**Response regulatory domain-containing protein (BT_4756), Bacteroides thetaiotaomicron**

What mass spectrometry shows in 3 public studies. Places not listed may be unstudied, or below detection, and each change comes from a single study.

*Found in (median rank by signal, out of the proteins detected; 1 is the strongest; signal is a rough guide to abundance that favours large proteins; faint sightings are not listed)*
- cultured cells (Bacteroides thetaiotaomicron with Agathobacter rectalis)  no. 1000 of 2000 (1 study)
- cultured cells  no. 1100 of 1900 (2 studies, 1000 to 1200)

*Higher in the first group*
- egg-white protein vs glucose as sole carbon source, in Bacteroides thetaiotaomicron VPI-5482 cultures in minimal medium: 4.5-fold (n=3)
- mucin vs glucose as sole carbon source, in Bacteroides thetaiotaomicron VPI-5482 cultures in minimal medium: 3.4-fold (n=3)
- soy protein vs glucose as sole carbon source, in Bacteroides thetaiotaomicron VPI-5482 cultures in minimal medium: 3.4-fold (n=3)

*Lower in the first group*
- BT1221 (G6PDH) deletion vs wild type, in whole cells of Bacteroides thetaiotaomicron VPI-5482: 2.1-fold (n=6)